## LOC106572045 – Properdin-like, Salmo salar [A0A1S3MDI6]

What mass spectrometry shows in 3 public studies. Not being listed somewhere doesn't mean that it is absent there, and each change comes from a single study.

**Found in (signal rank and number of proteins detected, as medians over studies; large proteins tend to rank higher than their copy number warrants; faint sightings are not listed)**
- blood serum: rank 180 of 440 (1 study)
- blood plasma: rank 180 of 370 (1 study)
- telencephalon: rank 4900 of 9700 (1 study)
- pituitary gland: rank 5900 of 9400 (1 study)